Plipastatin synthase subunit C (ppsC), Bacillus subtilis [P39847]

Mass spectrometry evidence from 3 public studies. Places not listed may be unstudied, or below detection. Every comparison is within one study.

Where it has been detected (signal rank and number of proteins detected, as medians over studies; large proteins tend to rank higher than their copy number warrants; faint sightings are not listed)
  pellicle biofilm	rank 680 of 2500 (1 study)
  cultured cells	rank 1000 of 1600 (2 studies, 990 to 1100)

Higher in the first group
  20 h vs 8 h of biofilm growth [pellicle biofilm of Bacillus subtilis NCIB 3610]: 5× (n=3)
  32 h vs 8 h of biofilm growth [pellicle biofilm of Bacillus subtilis NCIB 3610]: 3.7× (n=3)

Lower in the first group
  75 g/L surfactin (10 min) vs untreated [Bacillus subtilis strain 168 (KM0) cells grown in mineral salt medium]: 1.5× (n=3)